== Oryza sativa Os04g0626400 – Os04g0626400 protein ==

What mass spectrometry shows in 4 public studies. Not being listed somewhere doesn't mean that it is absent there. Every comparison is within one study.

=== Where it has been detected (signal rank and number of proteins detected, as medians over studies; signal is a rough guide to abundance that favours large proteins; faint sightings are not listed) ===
  seedling | no. 680 of 4200 (1 study)
  leaf | no. 1200 of 8200 (2 studies, 530 to 1900)
  shoot | no. 1400 of 4300 (1 study)
  shoot (Oryza sativa with Rhizoctonia solani) | no. 1400 of 4300 (1 study)

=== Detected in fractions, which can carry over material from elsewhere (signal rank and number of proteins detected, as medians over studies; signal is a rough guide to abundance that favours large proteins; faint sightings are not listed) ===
  shoot, extracellular vesicles (Oryza sativa with Rhizoctonia solani) | no. 840 of 3300 (1 study)